Protein abundance in Chlamydomonas reinhardtii CC-503 cells at the start of a vehicle-treated culture (1 to 253 of 761)

Cells of the cell-wall-deficient Chlamydomonas reinhardtii strain CC-503 were grown mixotrophically on acetate-containing medium with ammonium. At the end of the night they were washed, resuspended in fresh medium containing only the drug vehicle, moved to continuous light and harvested straight away. They served as the untreated starting point of a rapamycin time course. Whole-cell protein was measured by label-free shotgun proteomics.

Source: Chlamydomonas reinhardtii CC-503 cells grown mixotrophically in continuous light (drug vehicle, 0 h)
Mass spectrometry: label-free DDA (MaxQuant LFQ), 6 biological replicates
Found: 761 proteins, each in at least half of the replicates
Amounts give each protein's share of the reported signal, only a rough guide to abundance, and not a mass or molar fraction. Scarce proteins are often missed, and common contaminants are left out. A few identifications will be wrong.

Gene,Protein name,Amount (%),Detected in
PSBO,Oxygen-evolving enhancer protein 1 of photosystem II,5.8,6/6
PSBP1,Oxygen-evolving enhancer protein 2 of photosystem II,4.4,6/6
EEF1,Eukaryotic translation elongation factor 1 alpha 1,3.9,6/6
atpB,"ATP synthase subunit beta, chloroplastic",2.8,6/6
rbcL,Ribulose bisphosphate carboxylase large chain,2.5,6/6
CAH1,Carbonic anhydrase,2.4,6/6
PSBQ,Oxygen evolving enhancer protein 3,2.2,6/6
PCY1,Plastocyanin,2.2,6/6
CAH4,Carbonic anhydrase,1.6,6/6
tufA,"Elongation factor Tu, chloroplastic",1.6,6/6
atpA,"ATP synthase subunit alpha, chloroplastic",1.5,6/6
ALDCHL,"Fructose-bisphosphate aldolase 1, chloroplastic",1.4,6/6
GAP3,Glyceraldehyde-3-phosphate dehydrogenase,1.2,6/6
MDH4,Malate dehydrogenase,1.2,6/6
PGK1,Phosphoglycerate kinase,1.2,6/6
thioredoxin,"2-cys peroxiredoxin, chloroplastic",1.1,6/6
PGH1,Enolase,1,6/6
FNR1,Ferredoxin--NADP reductase,1,6/6
LciC,Low-CO2 inducible protein,0.96,6/6
psaC,Photosystem I iron-sulfur center,0.93,6/6
PSAF,Photosystem I reaction center subunit III,0.88,6/6
PETF,Ferredoxin,0.85,6/6
HSP70B,Heat shock protein 70B,0.84,6/6
METM,S-adenosylmethionine synthase,0.83,6/6
lhcb5,"Chlorophyll a-b binding protein, chloroplastic",0.78,6/6
CHLREDRAFT_127172,Voltage-dependent anion-selective channel protein,0.77,6/6
ATP2,ATP synthase subunit beta,0.73,6/6
Pmp1,LciB,0.66,6/6
ACP2,Acyl carrier protein,0.64,6/6
CHLREDRAFT_184151,Glycine-rich RNA-binding protein,0.63,6/6
EFG2,Elongation factor 2,0.61,6/6
LCI5,Low-CO2-inducible protein,0.59,6/6
TRK1,Transketolase,0.59,6/6
CYN38,"Peptidyl-prolyl cis-trans isomerase, cyclophilin-type",0.57,6/6
Rca,Rubisco activase,0.56,6/6
PETC,Cytochrome b6-f complex iron-sulfur subunit,0.56,6/6
PRK1,Phosphoribulokinase,0.55,6/6
GBP1,G-strand telomere binding protein 1,0.55,6/6
RBCS1,"Ribulose bisphosphate carboxylase small subunit, chloroplastic 1",0.51,6/6
LHCB4,"Chlorophyll a-b binding protein, chloroplastic",0.5,6/6
PsaD,"Photosystem I reaction center subunit II, 20 kDa",0.45,6/6
GCST,Aminomethyltransferase,0.45,6/6
erb14,14-3-3 protein,0.44,6/6
HSP70A,Heat shock protein 70A,0.43,6/6
LHCBM6,"Chlorophyll a-b binding protein, chloroplastic",0.42,6/6
RPS7,Ribosomal protein S7,0.41,6/6
CPN60A,Chaperonin 60A,0.41,6/6
CHLREDRAFT_182093,Rieske ferredoxin,0.4,6/6
CP12,"Calvin cycle protein CP12, chloroplastic",0.4,6/6
SEBP1,"Sedoheptulose-1,7-bisphosphatase",0.39,6/6
CHLI1,Mg-protoporphyrin IX chelatase,0.39,6/6
PETO,Cytochrome b6f complex subunit V,0.38,6/6
PSAE,Photosystem I 8.1 kDa reaction center subunit IV,0.37,6/6
IPY1,Inorganic pyrophosphatase,0.36,6/6
TRXm,Thioredoxin,0.35,6/6
PRPL1,Ribosomal protein,0.35,6/6
KAS1,3-ketoacyl-CoA-synthase,0.33,6/6
PRX2,2-cys peroxiredoxin,0.33,6/6
MDH2,Malate dehydrogenase,0.33,6/6
SAH1,Adenosylhomocysteinase,0.32,6/6
CYN19-2,Peptidyl-prolyl cis-trans isomerase,0.32,6/6
A8HVU5,Phosphoglycerate mutase,0.32,6/6
RB38,38 kDa RNA-binding protein,0.31,6/6
RPP0,60S acidic ribosomal protein P0,0.31,6/6
HTB30,Histone H2B,0.3,6/6
FTT1,14-3-3 protein,0.3,6/6
RPP2,Acidic ribosomal protein P2,0.3,6/6
GLN2,Glutamine synthetase,0.28,6/6
ADK3,Adenylate kinase 3,0.28,6/6
FAP162,Flagellar associated protein,0.28,6/6
CPN60B2,Chaperonin 60B2,0.28,6/6
RPS12,40S ribosomal protein S12,0.27,6/6
ASA1,Mitochondrial F1F0 ATP synthase associated 60.6 kDa protein,0.26,6/6
THI1,"Thiamine thiazole synthase, chloroplastic",0.26,6/6
CHLREDRAFT_180172,Nucleoside diphosphate kinase,0.25,6/6
CYN20-3,Peptidyl-prolyl cis-trans isomerase,0.24,6/6
RPS20,Ribosomal protein S20,0.24,6/6
RB47,Polyadenylate-binding protein,0.24,6/6
TEF14,Thylakoid lumenal protein,0.23,6/6
PSAH,Subunit H of photosystem I,0.23,6/6
TUB1,Tubulin beta chain,0.23,6/6
CHLREDRAFT_162449,Predicted protein,0.22,6/6
petA,Cytochrome f,0.22,6/6
CHLREDRAFT_167270,Predicted protein,0.22,6/6
ATPD,Chloroplast ATP synthase delta chain,0.22,6/6
PBGD1,Porphobilinogen deaminase,0.21,6/6
CGE1,GrpE protein homolog,0.21,6/6
CHLREDRAFT_122970,"Biotin carboxylase, acetyl-CoA carboxylase component",0.21,6/6
GCSL,Dihydrolipoyl dehydrogenase,0.21,6/6
atpE,"ATP synthase epsilon chain, chloroplastic",0.21,6/6
ACH1,"Aconitate hydratase, mitochondrial",0.21,6/6
AAD1,Acetohydroxyacid dehydratase,0.2,6/6
TEF2,Rhodanese-like Ca-sensing receptor,0.2,6/6
RPL22,Ribosomal protein L22,0.2,6/6
CHLREDRAFT_139416,Peptidase M24 domain-containing protein,0.2,6/6
RPS10,Ribosomal protein S10,0.2,6/6
VIG1,Vasa intronic gene,0.2,6/6
PRPL3,Plastid ribosomal protein L3,0.19,6/6
GCSH,Glycine cleavage system H protein,0.19,6/6
FKB16-2c,Peptidylprolyl isomerase,0.19,6/6
PURA,"Adenylosuccinate synthetase, chloroplastic",0.19,6/6
CHLRE_04g222800v5,LciD,0.19,6/6
ASA2,Mitochondrial F1F0 ATP synthase associated 45.5 kDa protein,0.19,6/6
CMPL1,"Carbamoyl phosphate synthase, large subunit",0.19,6/6
METE,Cobalamin-independent methionine synthase,0.18,6/6
FAP102,Flagellar associated protein,0.18,6/6
CHLREDRAFT_149642,Thylakoid lumenal 17.4 kDa protein,0.18,6/6
RPS25,Ribosomal protein S25,0.18,6/6
FAP103,Nucleoside diphosphate kinase,0.18,6/6
PRPL15,Plastid ribosomal protein L15,0.18,6/6
apx1,Ascorbate peroxidase,0.17,6/6
ASSD1,Aspartate semialdehyde dehydrogenase,0.17,6/6
DLA2,Dihydrolipoamide acetyltransferase component of pyruvate dehydrogenase complex,0.17,6/6
Lhcb3,"Chlorophyll a-b binding protein, chloroplastic",0.17,6/6
LhcII-1.3,"Chlorophyll a-b binding protein, chloroplastic",0.17,6/6
shmt,Serine hydroxymethyltransferase,0.17,6/6
EIF5A,Eukaryotic translation initiation factor 5A,0.17,6/6
MET16,Adenylylphosphosulfate reductase,0.17,6/6
RPS14,Ribosomal protein S14,0.17,6/6
YCF39-2,Pyridine nucleotide binding protein,0.16,6/6
CHLREDRAFT_187884,Histone H2A,0.16,6/6
FTSH1,Membrane AAA-metalloprotease,0.16,6/6
PRPL9,Plastid ribosomal protein L9,0.16,6/6
PSBP3,OEE2-like protein of thylakoid lumen,0.16,6/6
RPL14,Ribosomal protein L14,0.15,6/6
EFG1,"Elongation factor G, chloroplastic",0.15,6/6
IDH2,Isocitrate dehydrogenase,0.15,6/6
BCC2,Acetyl-coa biotin carboxyl carrier,0.15,6/6
PDI,Protein disulfide-isomerase,0.15,6/6
PSRP-3,Plastid-specific ribosomal protein 3,0.15,6/6
ATPC,Chloroplast ATP synthase gamma chain,0.15,6/6
EFT1b,"Elongation factor Ts, mitochondrial",0.14,6/6
TUA1,Tubulin alpha chain,0.14,6/6
TIM,Chloroplast triosephosphate isomerase,0.14,6/6
PRPS20,Plastid ribosomal protein S20,0.14,6/6
VIPP1,Chloroplast vesicle-inducing protein in plastids 1,0.14,6/6
RPS18,Ribosomal protein S18,0.14,6/6
rpl5,Large ribosomal subunit protein uL5c,0.14,6/6
GSA,Glutamate-1-semialdehyde aminotransferase,0.14,6/6
SUFC,Iron-sulfur cluster assembly protein,0.14,6/6
NOP1,"Nucleolar protein, component of C/D snoRNPs",0.14,6/6
PST1,Phosphoserine aminotransferase,0.14,6/6
LHCSR3,"Chlorophyll a-b binding protein, chloroplastic",0.14,6/6
CPN20,Chaperonin 20,0.13,6/6
FKB12,Peptidylprolyl isomerase,0.13,6/6
CHLREDRAFT_186616,"6,7-dimethyl-8-ribityllumazine synthase",0.13,6/6
CEP1,Cysteine endopeptidase,0.13,6/6
CHLREDRAFT_205649,Thylakoid lumen protein,0.13,6/6
AAI1,Acetohydroxy acid isomeroreductase,0.13,6/6
CYN20-1,Peptidyl-prolyl cis-trans isomerase,0.13,6/6
CHLREDRAFT_146232,Uncharacterized protein,0.13,6/6
FTSH2,Membrane AAA-metalloprotease,0.13,6/6
HSP70C,Heat shock protein 70C,0.13,6/6
PRPL6,Plastid ribosomal protein L6,0.13,6/6
RPS17,Ribosomal protein S17,0.12,6/6
LHCA1,"Chlorophyll a-b binding protein, chloroplastic",0.12,6/6
RPL12,Ribosomal protein L12,0.12,6/6
FSD1,Superoxide dismutase,0.12,6/6
RPL30,Ribosomal protein L30,0.12,6/6
RPL23a,Ribosomal protein L23a,0.12,6/6
CHLREDRAFT_132881,Predicted protein,0.12,6/6
ASA4,Mitochondrial F1F0 ATP synthase associated 31.2 kDa protein,0.12,6/6
NADP-mdh,NADP-Malate dehydrogenase,0.12,6/6
CYN19-3,Peptidyl-prolyl cis-trans isomerase,0.12,6/6
RPE1,Ribulose-phosphate 3-epimerase,0.12,6/6
MPPA2,Mitochondrial processing peptidase alpha subunit,0.11,6/6
CHLREDRAFT_193614,Nascent polypeptide-associated complex subunit beta,0.11,6/6
FBP1,"Fructose-1,6-bisphosphatase",0.11,6/6
CHLREDRAFT_122688,Predicted protein,0.11,6/6
ATPvE,Vacuolar ATP synthase subunit E,0.11,6/6
CHLREDRAFT_114298,CR051 protein,0.11,6/6
CPN23,Chaperonin 23,0.11,6/6
TEF8,TPM domain-containing protein,0.11,6/6
CHLREDRAFT_191987,N-acetyl-gamma-glutamyl-phosphate reductase,0.11,6/6
CPLD48,DUF1499 domain-containing protein,0.11,6/6
RPI1,Ribose-5-phosphate isomerase,0.11,6/6
FKB16-3,Peptidylprolyl isomerase,0.11,6/6
LEU1L,"Isopropylmalate dehydratase, large subunit",0.11,6/6
CHLREDRAFT_153076,Predicted protein,0.11,6/6
RPP1,Acidic ribosomal protein P1,0.1,5/6
CHLREDRAFT_194028,Uncharacterized protein,0.1,6/6
RPL28,Ribosomal protein L28,0.1,6/6
CSP41a,Chloroplast stem-loop-binding protein,0.1,6/6
EFP1,Organellar elongation factor P,0.1,6/6
PRPS16,Plastid ribosomal protein S16,0.098,6/6
AAT1,Alanine aminotransferase,0.098,6/6
ULP1,Uncharacterized lumenal polypeptide,0.098,6/6
PRPL4,Plastid ribosomal protein L4,0.098,6/6
PRPL24,Plastid ribosomal protein L24,0.098,6/6
PFL1,Pyruvate-formate lyase,0.097,6/6
COX4,"Mitochondrial cytochrome c oxidase subunit 4, 13 kD",0.097,6/6
CHLREDRAFT_187951,Uncharacterized protein,0.097,6/6
CCPR1,Cytochrome c peroxidase,0.096,6/6
PSAN,Photosystem I reaction center subunit N,0.095,6/6
CHLREDRAFT_190311,Uncharacterized protein,0.095,6/6
TEF30,Predicted protein,0.094,6/6
CHLREDRAFT_115042,Predicted protein,0.092,6/6
psbB,Photosystem II CP47 reaction center protein,0.091,6/6
CHLREDRAFT_136810,Geranylgeranyl reductase,0.088,6/6
ARL3,ADP-ribosylation factor-like protein 3,0.088,6/6
AGS1,Argininosuccinate synthase,0.087,6/6
HPR1,Hydroxypyruvate reductase,0.087,6/6
PRPL18,Plastid ribosomal protein L18,0.086,6/6
A8JHR9,Glyceraldehyde-3-phosphate dehydrogenase,0.086,6/6
LEU1S,"Isopropylmalate dehydratase, small subunit",0.086,6/6
PSRP-1,Plastid-specific ribosomal protein 1,0.085,6/6
PRPL28,Plastid ribosomal protein L28,0.085,6/6
CDC48,Flagellar associated protein,0.084,6/6
rps9,Small ribosomal subunit protein uS9c,0.084,6/6
COX12,Mitochondrial cytochrome c oxidase subunit,0.083,6/6
HNR1,Heterogeneous nuclear ribonucleoprotein,0.083,6/6
RPS29,Ribosomal protein S29,0.082,6/6
RACK1,Receptor of activated protein kinase C 1,0.081,6/6
RPL38,60S ribosomal protein L38,0.08,6/6
psbC,Photosystem II CP43 reaction center protein,0.079,6/6
SHMT2,Serine hydroxymethyltransferase,0.079,6/6
ATP4,"Mitochondrial F1F0 ATP synthase, delta subunit",0.078,6/6
GCSP,Glycine cleavage system P protein,0.078,6/6
CHLREDRAFT_112806,Photosystem II stability/assembly factor HCF136,0.077,6/6
CMPS1,"Carbamoyl phosphate synthase, small subunit",0.077,6/6
CHLREDRAFT_80327,Predicted protein,0.077,6/6
GLN1,Glutamine synthetase,0.077,6/6
STA6,Glucose-1-phosphate adenylyltransferase,0.076,6/6
PRPL13,Plastid ribosomal protein L13,0.075,6/6
CPN60C,Chaperonin 60C,0.075,6/6
cabII-2,"Chlorophyll a-b binding protein, chloroplastic",0.075,5/6
CYN20-2,Peptidyl-prolyl cis-trans isomerase,0.074,6/6
CHLREDRAFT_183558,Uncharacterized protein,0.074,6/6
CHLREDRAFT_193467,Inosine-5-monophosphate dehydrogenase,0.074,6/6
RPL26,Ribosomal protein L26,0.074,6/6
BIP1,Binding protein 1,0.073,6/6
RPS19,Ribosomal protein S19,0.073,6/6
MRPL29,Mitochondrial ribosomal protein L29,0.072,6/6
Nab1,Nucleic acid binding protein,0.072,6/6
CHLREDRAFT_194613,DJ-1/PfpI domain-containing protein,0.071,6/6
ASA3,Mitochondrial F1F0 ATP synthase associated 36.3 kDa protein,0.071,6/6
RPL9,Ribosomal protein L9,0.069,6/6
POR,Light-dependent protochlorophyllide reductase,0.069,6/6
IDS1,4-hydroxy-3-methylbut-2-enyl diphosphate reductase,0.069,6/6
PDI2,Protein disulfide isomerase,0.069,6/6
RPS6,40S ribosomal protein S6,0.068,6/6
STA1,Glucose-1-phosphate adenylyltransferase,0.067,6/6
CHLREDRAFT_165193,L-ascorbate peroxidase,0.067,6/6
CHLREDRAFT_183959,Uncharacterized protein,0.067,6/6
CHLREDRAFT_175039,Predicted protein,0.066,6/6
NUOS1,NADH:ubiquinone oxidoreductase 76 kDa subunit,0.066,6/6
HDS1,1-hydroxy-2-methyl-2-(E)-butenyl 4-diphosphate synthase,0.066,6/6
RPL36,60S ribosomal protein L36,0.065,6/6
TEF7,Uncharacterized protein,0.065,6/6
CHLI2,Mg-protoporphyrin IX chelatase,0.065,6/6
RPL13,60S ribosomal protein L13,0.064,6/6
Q84X71,CR074 protein,0.064,6/6
PRPS17,Plastid ribosomal protein S17,0.063,6/6

Most of the most abundant proteins are photosynthetic: the oxygen-evolving enhancer proteins of photosystem II, Rubisco, chloroplast ATP synthase, plastocyanin and Calvin-cycle enzymes, alongside translation elongation factor 1 alpha. Components of the CO2-concentrating mechanism, such as the periplasmic carbonic anhydrase CAH1 and the low-CO2-inducible proteins LciB, LciC and LCI5, also rank high. Values are each protein's share of the total measured protein signal, not absolute amounts.